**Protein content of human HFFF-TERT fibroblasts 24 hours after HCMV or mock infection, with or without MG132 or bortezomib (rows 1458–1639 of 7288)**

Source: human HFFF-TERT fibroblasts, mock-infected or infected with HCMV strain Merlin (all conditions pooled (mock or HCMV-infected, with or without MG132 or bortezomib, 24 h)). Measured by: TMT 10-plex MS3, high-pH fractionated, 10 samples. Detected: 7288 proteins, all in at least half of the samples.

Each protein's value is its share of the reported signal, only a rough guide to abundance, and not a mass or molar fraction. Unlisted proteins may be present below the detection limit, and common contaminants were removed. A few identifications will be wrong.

{"Rank": 1458, "Symbol": "SMAP", "Description": "Small acidic protein", "Matched species": "Homo sapiens", "Abundance (ppm)": 170}
{"Rank": 1459, "Symbol": "ZC3H14", "Description": "Zinc finger CCCH domain-containing protein 14", "Matched species": "Homo sapiens", "Abundance (ppm)": 170}
{"Rank": 1460, "Symbol": "VPS53", "Description": "Vacuolar protein sorting-associated protein 53 homolog", "Matched species": "Homo sapiens", "Abundance (ppm)": 170}
{"Rank": 1461, "Symbol": "USP10", "Description": "Ubiquitin carboxyl-terminal hydrolase 10", "Matched species": "Homo sapiens", "Abundance (ppm)": 170}
{"Rank": 1462, "Symbol": "DPP4", "Description": "Dipeptidyl peptidase 4", "Matched species": "Homo sapiens", "Abundance (ppm)": 170}
{"Rank": 1463, "Symbol": "CYFIP2", "Description": "Cytoplasmic FMR1-interacting protein 2", "Matched species": "Homo sapiens", "Abundance (ppm)": 170}
{"Rank": 1464, "Symbol": "CD9", "Description": "CD9 antigen", "Matched species": "Homo sapiens", "Abundance (ppm)": 170}
{"Rank": 1465, "Symbol": "PTGES3", "Description": "Prostaglandin E synthase 3", "Matched species": "Homo sapiens", "Abundance (ppm)": 170}
{"Rank": 1466, "Symbol": "ILKAP", "Description": "Integrin-linked kinase-associated serine/threonine phosphatase 2C", "Matched species": "Homo sapiens", "Abundance (ppm)": 170}
{"Rank": 1467, "Symbol": "MBNL1", "Description": "Muscleblind-like protein 1", "Matched species": "Homo sapiens", "Abundance (ppm)": 170}
{"Rank": 1468, "Symbol": "SEC13", "Description": "Protein SEC13 homolog", "Matched species": "Homo sapiens", "Abundance (ppm)": 170}
{"Rank": 1469, "Symbol": "ITSN1", "Description": "Intersectin-1", "Matched species": "Homo sapiens", "Abundance (ppm)": 170}
{"Rank": 1470, "Symbol": "GNL1", "Description": "Guanine nucleotide-binding protein-like 1", "Matched species": "Homo sapiens", "Abundance (ppm)": 170}
{"Rank": 1471, "Symbol": "SMTN", "Description": "Smoothelin", "Matched species": "Homo sapiens", "Abundance (ppm)": 170}
{"Rank": 1472, "Symbol": "RPAP3", "Description": "RNA polymerase II-associated protein 3", "Matched species": "Homo sapiens", "Abundance (ppm)": 170}
{"Rank": 1473, "Symbol": "BICD2", "Description": "Protein bicaudal D homolog 2", "Matched species": "Homo sapiens", "Abundance (ppm)": 170}
{"Rank": 1474, "Symbol": "FAM50A", "Description": "Protein FAM50A", "Matched species": "Homo sapiens", "Abundance (ppm)": 170}
{"Rank": 1475, "Symbol": "FAH", "Description": "Fumarylacetoacetase", "Matched species": "Homo sapiens", "Abundance (ppm)": 170}
{"Rank": 1476, "Symbol": "TP53BP2", "Description": "Apoptosis-stimulating of p53 protein 2", "Matched species": "Homo sapiens", "Abundance (ppm)": 170}
{"Rank": 1477, "Symbol": "PCYT1A", "Description": "Choline-phosphate cytidylyltransferase A", "Matched species": "Homo sapiens", "Abundance (ppm)": 170}
{"Rank": 1478, "Symbol": "CSTF3", "Description": "Cleavage stimulation factor subunit 3", "Matched species": "Homo sapiens", "Abundance (ppm)": 160}
{"Rank": 1479, "Symbol": "ASAP1", "Description": "Arf-GAP with SH3 domain, ANK repeat and PH domain-containing protein 1", "Matched species": "Homo sapiens", "Abundance (ppm)": 160}
{"Rank": 1480, "Symbol": "DDOST", "Description": "Dolichyl-diphosphooligosaccharide--protein glycosyltransferase 48 kDa subunit", "Matched species": "Homo sapiens", "Abundance (ppm)": 160}
{"Rank": 1481, "Symbol": "SSBP1", "Description": "Single-stranded DNA-binding protein, mitochondrial", "Matched species": "Homo sapiens", "Abundance (ppm)": 160}
{"Rank": 1482, "Symbol": "PDHA1", "Description": "Pyruvate dehydrogenase E1 component subunit alpha, somatic form, mitochondrial", "Matched species": "Homo sapiens", "Abundance (ppm)": 160}
{"Rank": 1483, "Symbol": "PSMD8", "Description": "26S proteasome non-ATPase regulatory subunit 8", "Matched species": "Homo sapiens", "Abundance (ppm)": 160}
{"Rank": 1484, "Symbol": "NDUFA10", "Description": "NADH dehydrogenase [ubiquinone] 1 alpha subcomplex subunit 10, mitochondrial", "Matched species": "Homo sapiens", "Abundance (ppm)": 160}
{"Rank": 1485, "Symbol": "CBX1", "Description": "Chromobox protein homolog 1", "Matched species": "Homo sapiens", "Abundance (ppm)": 160}
{"Rank": 1486, "Symbol": "DTYMK", "Description": "Thymidylate kinase", "Matched species": "Homo sapiens", "Abundance (ppm)": 160}
{"Rank": 1487, "Symbol": "GAK", "Description": "Cyclin-G-associated kinase", "Matched species": "Homo sapiens", "Abundance (ppm)": 160}
{"Rank": 1488, "Symbol": "RUFY1", "Description": "RUN and FYVE domain-containing protein 1", "Matched species": "Homo sapiens", "Abundance (ppm)": 160}
{"Rank": 1489, "Symbol": "HIP1", "Description": "Huntingtin-interacting protein 1", "Matched species": "Homo sapiens", "Abundance (ppm)": 160}
{"Rank": 1490, "Symbol": "STK38", "Description": "Serine/threonine-protein kinase 38", "Matched species": "Homo sapiens", "Abundance (ppm)": 160}
{"Rank": 1491, "Symbol": "PDHB", "Description": "Pyruvate dehydrogenase E1 component subunit beta, mitochondrial", "Matched species": "Homo sapiens", "Abundance (ppm)": 160}
{"Rank": 1492, "Symbol": "PDXDC1", "Description": "Pyridoxal-dependent decarboxylase domain-containing protein 1", "Matched species": "Homo sapiens", "Abundance (ppm)": 160}
{"Rank": 1493, "Symbol": "FADS2", "Description": "Acyl-CoA 6-desaturase", "Matched species": "Homo sapiens", "Abundance (ppm)": 160}
{"Rank": 1494, "Symbol": "OSBPL8", "Description": "Oxysterol-binding protein-related protein 8", "Matched species": "Homo sapiens", "Abundance (ppm)": 160}
{"Rank": 1495, "Symbol": "ARHGAP18", "Description": "Rho GTPase-activating protein 18", "Matched species": "Homo sapiens", "Abundance (ppm)": 160}
{"Rank": 1496, "Symbol": "VPS39", "Description": "Vam6/Vps39-like protein", "Matched species": "Homo sapiens", "Abundance (ppm)": 160}
{"Rank": 1497, "Symbol": "LARP4B", "Description": "La-related protein 4B", "Matched species": "Homo sapiens", "Abundance (ppm)": 160}
{"Rank": 1498, "Symbol": "THOC2", "Description": "THO complex subunit 2", "Matched species": "Homo sapiens", "Abundance (ppm)": 160}
{"Rank": 1499, "Symbol": "SEC22B", "Description": "Vesicle-trafficking protein SEC22b", "Matched species": "Homo sapiens", "Abundance (ppm)": 160}
{"Rank": 1500, "Symbol": "CRYBG3", "Description": "Very large A-kinase anchor protein", "Matched species": "Homo sapiens", "Abundance (ppm)": 160}
{"Rank": 1501, "Symbol": "PEA15", "Description": "Astrocytic phosphoprotein PEA-15", "Matched species": "Homo sapiens", "Abundance (ppm)": 160}
{"Rank": 1502, "Symbol": "NHERF1", "Description": "Na(+)/H(+) exchange regulatory cofactor NHE-RF1", "Matched species": "Homo sapiens", "Abundance (ppm)": 160}
{"Rank": 1503, "Symbol": "ATP2B1", "Description": "Plasma membrane calcium-transporting ATPase 1", "Matched species": "Homo sapiens", "Abundance (ppm)": 160}
{"Rank": 1504, "Symbol": "SORBS3", "Description": "Vinexin", "Matched species": "Homo sapiens", "Abundance (ppm)": 160}
{"Rank": 1505, "Symbol": "PPP3CA", "Description": "Protein phosphatase 3 catalytic subunit alpha", "Matched species": "Homo sapiens", "Abundance (ppm)": 160}
{"Rank": 1506, "Symbol": "ZNFX1", "Description": "NFX1-type zinc finger-containing protein 1", "Matched species": "Homo sapiens", "Abundance (ppm)": 160}
{"Rank": 1507, "Symbol": "AGK", "Description": "Acylglycerol kinase, mitochondrial", "Matched species": "Homo sapiens", "Abundance (ppm)": 160}
{"Rank": 1508, "Symbol": "NPLOC4", "Description": "Nuclear protein localization protein 4 homolog", "Matched species": "Homo sapiens", "Abundance (ppm)": 160}
{"Rank": 1509, "Symbol": "SH3D19", "Description": "SH3 domain-containing protein 19", "Matched species": "Homo sapiens", "Abundance (ppm)": 160}
{"Rank": 1510, "Symbol": "ENO2", "Description": "Gamma-enolase", "Matched species": "Homo sapiens", "Abundance (ppm)": 160}
{"Rank": 1511, "Symbol": "ADAMTS1", "Description": "A disintegrin and metalloproteinase with thrombospondin motifs 1", "Matched species": "Homo sapiens", "Abundance (ppm)": 160}
{"Rank": 1512, "Symbol": "UBE2M", "Description": "NEDD8-conjugating enzyme Ubc12", "Matched species": "Homo sapiens", "Abundance (ppm)": 160}
{"Rank": 1513, "Symbol": "RBMS2", "Description": "RNA-binding motif, single-stranded-interacting protein 2", "Matched species": "Homo sapiens", "Abundance (ppm)": 160}
{"Rank": 1514, "Symbol": "ZNF622", "Description": "Cytoplasmic 60S subunit biogenesis factor ZNF622", "Matched species": "Homo sapiens", "Abundance (ppm)": 160}
{"Rank": 1515, "Symbol": "AFG3L2", "Description": "Mitochondrial inner membrane m-AAA protease component AFG3L2", "Matched species": "Homo sapiens", "Abundance (ppm)": 160}
{"Rank": 1516, "Symbol": "ENPP1", "Description": "Ectonucleotide pyrophosphatase/phosphodiesterase family member 1", "Matched species": "Homo sapiens", "Abundance (ppm)": 160}
{"Rank": 1517, "Symbol": "MKLN1", "Description": "Muskelin", "Matched species": "Homo sapiens", "Abundance (ppm)": 160}
{"Rank": 1518, "Symbol": "PSMB6", "Description": "Proteasome subunit beta type-6", "Matched species": "Homo sapiens", "Abundance (ppm)": 160}
{"Rank": 1519, "Symbol": "EIF3G", "Description": "Eukaryotic translation initiation factor 3 subunit G", "Matched species": "Homo sapiens", "Abundance (ppm)": 160}
{"Rank": 1520, "Symbol": "ESYT2", "Description": "Extended synaptotagmin-2", "Matched species": "Homo sapiens", "Abundance (ppm)": 160}
{"Rank": 1521, "Symbol": "NUP50", "Description": "Nuclear pore complex protein Nup50", "Matched species": "Homo sapiens", "Abundance (ppm)": 160}
{"Rank": 1522, "Symbol": "STIM1", "Description": "Stromal interaction molecule 1", "Matched species": "Homo sapiens", "Abundance (ppm)": 160}
{"Rank": 1523, "Symbol": "TBC1D23", "Description": "TBC1 domain family member 23", "Matched species": "Homo sapiens", "Abundance (ppm)": 160}
{"Rank": 1524, "Symbol": "SNRPD3", "Description": "Small nuclear ribonucleoprotein Sm D3", "Matched species": "Homo sapiens", "Abundance (ppm)": 160}
{"Rank": 1525, "Symbol": "AFF4", "Description": "AF4/FMR2 family member 4", "Matched species": "Homo sapiens", "Abundance (ppm)": 160}
{"Rank": 1526, "Symbol": "SLC25A5", "Description": "ADP/ATP translocase 2", "Matched species": "Homo sapiens", "Abundance (ppm)": 160}
{"Rank": 1527, "Symbol": "EMC1", "Description": "ER membrane protein complex subunit 1", "Matched species": "Homo sapiens", "Abundance (ppm)": 160}
{"Rank": 1528, "Symbol": "TOR1AIP2", "Description": "Torsin-1A-interacting protein 2", "Matched species": "Homo sapiens", "Abundance (ppm)": 160}
{"Rank": 1529, "Symbol": "TAX1BP1", "Description": "Tax1-binding protein 1", "Matched species": "Homo sapiens", "Abundance (ppm)": 160}
{"Rank": 1530, "Symbol": "KIF13A", "Description": "Kinesin-like protein KIF13A", "Matched species": "Homo sapiens", "Abundance (ppm)": 160}
{"Rank": 1531, "Symbol": "PJA2", "Description": "E3 ubiquitin-protein ligase Praja-2", "Matched species": "Homo sapiens", "Abundance (ppm)": 160}
{"Rank": 1532, "Symbol": "MYDGF", "Description": "Myeloid-derived growth factor", "Matched species": "Homo sapiens", "Abundance (ppm)": 160}
{"Rank": 1533, "Symbol": "GOT1", "Description": "Aspartate aminotransferase, cytoplasmic", "Matched species": "Homo sapiens", "Abundance (ppm)": 160}
{"Rank": 1534, "Symbol": "EXOC2", "Description": "Exocyst complex component 2", "Matched species": "Homo sapiens", "Abundance (ppm)": 160}
{"Rank": 1535, "Symbol": "IVD", "Description": "Isovaleryl-CoA dehydrogenase, mitochondrial", "Matched species": "Homo sapiens", "Abundance (ppm)": 160}
{"Rank": 1536, "Symbol": "PTPN12", "Description": "Tyrosine-protein phosphatase non-receptor type 12", "Matched species": "Homo sapiens", "Abundance (ppm)": 160}
{"Rank": 1537, "Symbol": "FAP", "Description": "Prolyl endopeptidase FAP", "Matched species": "Homo sapiens", "Abundance (ppm)": 160}
{"Rank": 1538, "Symbol": "ATP5PO", "Description": "ATP synthase peripheral stalk subunit OSCP, mitochondrial", "Matched species": "Homo sapiens", "Abundance (ppm)": 160}
{"Rank": 1539, "Symbol": "GMPPA", "Description": "Mannose-1-phosphate guanylyltransferase regulatory subunit alpha", "Matched species": "Homo sapiens", "Abundance (ppm)": 160}
{"Rank": 1540, "Symbol": "SASH1", "Description": "SAM and SH3 domain-containing protein 1", "Matched species": "Homo sapiens", "Abundance (ppm)": 160}
{"Rank": 1541, "Symbol": "ADRM1", "Description": "Proteasomal ubiquitin receptor ADRM1", "Matched species": "Homo sapiens", "Abundance (ppm)": 160}
{"Rank": 1542, "Symbol": "UHRF1", "Description": "E3 ubiquitin-protein ligase UHRF1", "Matched species": "Homo sapiens", "Abundance (ppm)": 160}
{"Rank": 1543, "Symbol": "FMNL2", "Description": "Formin-like protein 2", "Matched species": "Homo sapiens", "Abundance (ppm)": 160}
{"Rank": 1544, "Symbol": "CTCF", "Description": "Transcriptional repressor CTCF", "Matched species": "Homo sapiens", "Abundance (ppm)": 160}
{"Rank": 1545, "Symbol": "FCHO2", "Description": "F-BAR domain only protein 2", "Matched species": "Homo sapiens", "Abundance (ppm)": 160}
{"Rank": 1546, "Symbol": "FTO", "Description": "Alpha-ketoglutarate-dependent dioxygenase FTO", "Matched species": "Homo sapiens", "Abundance (ppm)": 160}
{"Rank": 1547, "Symbol": "OAS3", "Description": "2'-5'-oligoadenylate synthase 3", "Matched species": "Homo sapiens", "Abundance (ppm)": 160}
{"Rank": 1548, "Symbol": "DDX42", "Description": "ATP-dependent RNA helicase DDX42", "Matched species": "Homo sapiens", "Abundance (ppm)": 160}
{"Rank": 1549, "Symbol": "ZW10", "Description": "Centromere/kinetochore protein zw10 homolog", "Matched species": "Homo sapiens", "Abundance (ppm)": 160}
{"Rank": 1550, "Symbol": "UBXN1", "Description": "UBX domain-containing protein 1", "Matched species": "Homo sapiens", "Abundance (ppm)": 160}
{"Rank": 1551, "Symbol": "MAGOHB", "Description": "Protein mago nashi homolog 2", "Matched species": "Homo sapiens", "Abundance (ppm)": 160}
{"Rank": 1552, "Symbol": "H2AC18", "Description": "Histone H2A type 2-A", "Matched species": "Homo sapiens", "Abundance (ppm)": 160}
{"Rank": 1553, "Symbol": "CUL5", "Description": "Cullin-5", "Matched species": "Homo sapiens", "Abundance (ppm)": 160}
{"Rank": 1554, "Symbol": "KDM3B", "Description": "Lysine-specific demethylase 3B", "Matched species": "Homo sapiens", "Abundance (ppm)": 160}
{"Rank": 1555, "Symbol": "ADNP", "Description": "Activity-dependent neuroprotector homeobox protein", "Matched species": "Homo sapiens", "Abundance (ppm)": 160}
{"Rank": 1556, "Symbol": "CSK", "Description": "Tyrosine-protein kinase CSK", "Matched species": "Homo sapiens", "Abundance (ppm)": 160}
{"Rank": 1557, "Symbol": "PI4KA", "Description": "Phosphatidylinositol 4-kinase alpha", "Matched species": "Homo sapiens", "Abundance (ppm)": 160}
{"Rank": 1558, "Symbol": "TSPYL5", "Description": "Testis-specific Y-encoded-like protein 5", "Matched species": "Homo sapiens", "Abundance (ppm)": 160}
{"Rank": 1559, "Symbol": "UL112/UL113", "Description": "Early phosphoprotein p84", "Matched species": "Human cytomegalovirus", "Abundance (ppm)": 160}
{"Rank": 1560, "Symbol": "SRRM1", "Description": "Serine/arginine repetitive matrix protein 1", "Matched species": "Homo sapiens", "Abundance (ppm)": 160}
{"Rank": 1561, "Symbol": "NFAT5", "Description": "Nuclear factor of activated T-cells 5", "Matched species": "Homo sapiens", "Abundance (ppm)": 160}
{"Rank": 1562, "Symbol": "RAB18", "Description": "Ras-related protein Rab-18", "Matched species": "Homo sapiens", "Abundance (ppm)": 160}
{"Rank": 1563, "Symbol": "ATP1A3", "Description": "Sodium/potassium-transporting ATPase subunit alpha-3", "Matched species": "Homo sapiens", "Abundance (ppm)": 160}
{"Rank": 1564, "Symbol": "DNM1", "Description": "Dynamin-1", "Matched species": "Homo sapiens", "Abundance (ppm)": 160}
{"Rank": 1565, "Symbol": "TASOR", "Description": "Protein TASOR", "Matched species": "Homo sapiens", "Abundance (ppm)": 160}
{"Rank": 1566, "Symbol": "RAE1", "Description": "mRNA export factor RAE1", "Matched species": "Homo sapiens", "Abundance (ppm)": 160}
{"Rank": 1567, "Symbol": "PRPH", "Description": "Peripherin", "Matched species": "Homo sapiens", "Abundance (ppm)": 160}
{"Rank": 1568, "Symbol": "COL2A1", "Description": "Collagen alpha-1(II) chain", "Matched species": "Homo sapiens", "Abundance (ppm)": 160}
{"Rank": 1569, "Symbol": "THOP1", "Description": "Thimet oligopeptidase", "Matched species": "Homo sapiens", "Abundance (ppm)": 160}
{"Rank": 1570, "Symbol": "PFDN5", "Description": "Prefoldin subunit 5", "Matched species": "Homo sapiens", "Abundance (ppm)": 160}
{"Rank": 1571, "Symbol": "NUP133", "Description": "Nuclear pore complex protein Nup133", "Matched species": "Homo sapiens", "Abundance (ppm)": 160}
{"Rank": 1572, "Symbol": "PDIA5", "Description": "Protein disulfide-isomerase A5", "Matched species": "Homo sapiens", "Abundance (ppm)": 160}
{"Rank": 1573, "Symbol": "AP1B1", "Description": "AP-1 complex subunit beta-1", "Matched species": "Homo sapiens", "Abundance (ppm)": 160}
{"Rank": 1574, "Symbol": "ARHGAP21", "Description": "Rho GTPase-activating protein 21", "Matched species": "Homo sapiens", "Abundance (ppm)": 160}
{"Rank": 1575, "Symbol": "HSDL2", "Description": "Hydroxysteroid dehydrogenase-like protein 2", "Matched species": "Homo sapiens", "Abundance (ppm)": 160}
{"Rank": 1576, "Symbol": "CRMP1", "Description": "Dihydropyrimidinase-related protein 1", "Matched species": "Homo sapiens", "Abundance (ppm)": 160}
{"Rank": 1577, "Symbol": "ZC3H7B", "Description": "Zinc finger CCCH domain-containing protein 7B", "Matched species": "Homo sapiens", "Abundance (ppm)": 150}
{"Rank": 1578, "Symbol": "THY1", "Description": "Thy-1 membrane glycoprotein", "Matched species": "Homo sapiens", "Abundance (ppm)": 150}
{"Rank": 1579, "Symbol": "EXOC3", "Description": "Exocyst complex component 3", "Matched species": "Homo sapiens", "Abundance (ppm)": 150}
{"Rank": 1580, "Symbol": "EIF3M", "Description": "Eukaryotic translation initiation factor 3 subunit M", "Matched species": "Homo sapiens", "Abundance (ppm)": 150}
{"Rank": 1581, "Symbol": "SACS", "Description": "Sacsin", "Matched species": "Homo sapiens", "Abundance (ppm)": 150}
{"Rank": 1582, "Symbol": "EHBP1L1", "Description": "EH domain-binding protein 1-like protein 1", "Matched species": "Homo sapiens", "Abundance (ppm)": 150}
{"Rank": 1583, "Symbol": "LTV1", "Description": "Protein LTV1 homolog", "Matched species": "Homo sapiens", "Abundance (ppm)": 150}
{"Rank": 1584, "Symbol": "VCPIP1", "Description": "Deubiquitinating protein VCPIP1", "Matched species": "Homo sapiens", "Abundance (ppm)": 150}
{"Rank": 1585, "Symbol": "SERPINE2", "Description": "Glia-derived nexin", "Matched species": "Homo sapiens", "Abundance (ppm)": 150}
{"Rank": 1586, "Symbol": "ESF1", "Description": "ESF1 homolog", "Matched species": "Homo sapiens", "Abundance (ppm)": 150}
{"Rank": 1587, "Symbol": "BPNT2", "Description": "Golgi-resident adenosine 3',5'-bisphosphate 3'-phosphatase", "Matched species": "Homo sapiens", "Abundance (ppm)": 150}
{"Rank": 1588, "Symbol": "UBE2V1", "Description": "Ubiquitin-conjugating enzyme E2 variant 1", "Matched species": "Homo sapiens", "Abundance (ppm)": 150}
{"Rank": 1589, "Symbol": "ADAM9", "Description": "Disintegrin and metalloproteinase domain-containing protein 9", "Matched species": "Homo sapiens", "Abundance (ppm)": 150}
{"Rank": 1590, "Symbol": "RBM27", "Description": "RNA-binding protein 27", "Matched species": "Homo sapiens", "Abundance (ppm)": 150}
{"Rank": 1591, "Symbol": "EIF1AX", "Description": "Eukaryotic translation initiation factor 1A, X-chromosomal", "Matched species": "Homo sapiens", "Abundance (ppm)": 150}
{"Rank": 1592, "Symbol": "TCEA1", "Description": "Transcription elongation factor A protein 1", "Matched species": "Homo sapiens", "Abundance (ppm)": 150}
{"Rank": 1593, "Symbol": "MAN2A1", "Description": "Alpha-mannosidase 2", "Matched species": "Homo sapiens", "Abundance (ppm)": 150}
{"Rank": 1594, "Symbol": "NAPA", "Description": "Alpha-soluble NSF attachment protein", "Matched species": "Homo sapiens", "Abundance (ppm)": 150}
{"Rank": 1595, "Symbol": "CCDC124", "Description": "Coiled-coil domain-containing protein 124", "Matched species": "Homo sapiens", "Abundance (ppm)": 150}
{"Rank": 1596, "Symbol": "ACAD9", "Description": "Complex I assembly factor ACAD9, mitochondrial", "Matched species": "Homo sapiens", "Abundance (ppm)": 150}
{"Rank": 1597, "Symbol": "RPL22", "Description": "Large ribosomal subunit protein eL22", "Matched species": "Homo sapiens", "Abundance (ppm)": 150}
{"Rank": 1598, "Symbol": "PDE12", "Description": "2',5'-phosphodiesterase 12", "Matched species": "Homo sapiens", "Abundance (ppm)": 150}
{"Rank": 1599, "Symbol": "PFN2", "Description": "Profilin-2", "Matched species": "Homo sapiens", "Abundance (ppm)": 150}
{"Rank": 1600, "Symbol": "STRN3", "Description": "Striatin-3", "Matched species": "Homo sapiens", "Abundance (ppm)": 150}
{"Rank": 1601, "Symbol": "IST1", "Description": "IST1 homolog", "Matched species": "Homo sapiens", "Abundance (ppm)": 150}
{"Rank": 1602, "Symbol": "WDR91", "Description": "WD repeat-containing protein 91", "Matched species": "Homo sapiens", "Abundance (ppm)": 150}
{"Rank": 1603, "Symbol": "CCDC50", "Description": "Coiled-coil domain-containing protein 50", "Matched species": "Homo sapiens", "Abundance (ppm)": 150}
{"Rank": 1604, "Symbol": "SLC39A14", "Description": "Metal cation symporter ZIP14", "Matched species": "Homo sapiens", "Abundance (ppm)": 150}
{"Rank": 1605, "Symbol": "CEBPZ", "Description": "CCAAT/enhancer-binding protein zeta", "Matched species": "Homo sapiens", "Abundance (ppm)": 150}
{"Rank": 1606, "Symbol": "CYP51A1", "Description": "Lanosterol 14-alpha demethylase", "Matched species": "Homo sapiens", "Abundance (ppm)": 150}
{"Rank": 1607, "Symbol": "FNDC3B", "Description": "Fibronectin type III domain-containing protein 3B", "Matched species": "Homo sapiens", "Abundance (ppm)": 150}
{"Rank": 1608, "Symbol": "SKIC2", "Description": "Superkiller complex protein 2", "Matched species": "Homo sapiens", "Abundance (ppm)": 150}
{"Rank": 1609, "Symbol": "EIF4H", "Description": "Eukaryotic translation initiation factor 4H", "Matched species": "Homo sapiens", "Abundance (ppm)": 150}
{"Rank": 1610, "Symbol": "NUP54", "Description": "Nucleoporin p54", "Matched species": "Homo sapiens", "Abundance (ppm)": 150}
{"Rank": 1611, "Symbol": "BUB3", "Description": "Mitotic checkpoint protein BUB3", "Matched species": "Homo sapiens", "Abundance (ppm)": 150}
{"Rank": 1612, "Symbol": "ECE1", "Description": "Endothelin-converting enzyme 1", "Matched species": "Homo sapiens", "Abundance (ppm)": 150}
{"Rank": 1613, "Symbol": "PLPBP", "Description": "Pyridoxal phosphate homeostasis protein", "Matched species": "Homo sapiens", "Abundance (ppm)": 150}
{"Rank": 1614, "Symbol": "WASF2", "Description": "Actin-binding protein WASF2", "Matched species": "Homo sapiens", "Abundance (ppm)": 150}
{"Rank": 1615, "Symbol": "YBX3", "Description": "Y-box-binding protein 3", "Matched species": "Homo sapiens", "Abundance (ppm)": 150}
{"Rank": 1616, "Symbol": "COL5A2", "Description": "Collagen alpha-2(V) chain", "Matched species": "Homo sapiens", "Abundance (ppm)": 150}
{"Rank": 1617, "Symbol": "PDCL", "Description": "Phosducin-like protein", "Matched species": "Homo sapiens", "Abundance (ppm)": 150}
{"Rank": 1618, "Symbol": "DOCK11", "Description": "Dedicator of cytokinesis protein 11", "Matched species": "Homo sapiens", "Abundance (ppm)": 150}
{"Rank": 1619, "Symbol": "WBP11", "Description": "WW domain-binding protein 11", "Matched species": "Homo sapiens", "Abundance (ppm)": 150}
{"Rank": 1620, "Symbol": "NOLC1", "Description": "Nucleolar and coiled-body phosphoprotein 1", "Matched species": "Homo sapiens", "Abundance (ppm)": 150}
{"Rank": 1621, "Symbol": "RECK", "Description": "Reversion-inducing cysteine-rich protein with Kazal motifs", "Matched species": "Homo sapiens", "Abundance (ppm)": 150}
{"Rank": 1622, "Symbol": "SEC23B", "Description": "Protein transport protein Sec23B", "Matched species": "Homo sapiens", "Abundance (ppm)": 150}
{"Rank": 1623, "Symbol": "ERBIN", "Description": "Erbin", "Matched species": "Homo sapiens", "Abundance (ppm)": 150}
{"Rank": 1624, "Symbol": "TRIP4", "Description": "Activating signal cointegrator 1", "Matched species": "Homo sapiens", "Abundance (ppm)": 150}
{"Rank": 1625, "Symbol": "LSM7", "Description": "U6 snRNA-associated Sm-like protein LSm7", "Matched species": "Homo sapiens", "Abundance (ppm)": 150}
{"Rank": 1626, "Symbol": "SRSF11", "Description": "Serine/arginine-rich splicing factor 11", "Matched species": "Homo sapiens", "Abundance (ppm)": 150}
{"Rank": 1627, "Symbol": "ELOB", "Description": "Elongin-B", "Matched species": "Homo sapiens", "Abundance (ppm)": 150}
{"Rank": 1628, "Symbol": "PLCG1", "Description": "1-phosphatidylinositol 4,5-bisphosphate phosphodiesterase gamma-1", "Matched species": "Homo sapiens", "Abundance (ppm)": 150}
{"Rank": 1629, "Symbol": "HELZ2", "Description": "3'-5' exoribonuclease HELZ2", "Matched species": "Homo sapiens", "Abundance (ppm)": 150}
{"Rank": 1630, "Symbol": "ABCF2", "Description": "ATP-binding cassette sub-family F member 2", "Matched species": "Homo sapiens", "Abundance (ppm)": 150}
{"Rank": 1631, "Symbol": "LUC7L3", "Description": "Luc7-like protein 3", "Matched species": "Homo sapiens", "Abundance (ppm)": 150}
{"Rank": 1632, "Symbol": "HDGFL2", "Description": "Hepatoma-derived growth factor-related protein 2", "Matched species": "Homo sapiens", "Abundance (ppm)": 150}
{"Rank": 1633, "Symbol": "ERGIC3", "Description": "Endoplasmic reticulum-Golgi intermediate compartment protein 3", "Matched species": "Homo sapiens", "Abundance (ppm)": 150}
{"Rank": 1634, "Symbol": "FAM98A", "Description": "Protein FAM98A", "Matched species": "Homo sapiens", "Abundance (ppm)": 150}
{"Rank": 1635, "Symbol": "EMILIN1", "Description": "EMILIN-1", "Matched species": "Homo sapiens", "Abundance (ppm)": 150}
{"Rank": 1636, "Symbol": "RNMT", "Description": "mRNA cap guanine-N(7) methyltransferase", "Matched species": "Homo sapiens", "Abundance (ppm)": 150}
{"Rank": 1637, "Symbol": "HMOX2", "Description": "Heme oxygenase 2", "Matched species": "Homo sapiens", "Abundance (ppm)": 150}
{"Rank": 1638, "Symbol": "SPECC1", "Description": "Cytospin-B", "Matched species": "Homo sapiens", "Abundance (ppm)": 150}
{"Rank": 1639, "Symbol": "AK1", "Description": "Adenylate kinase isoenzyme 1", "Matched species": "Homo sapiens", "Abundance (ppm)": 150}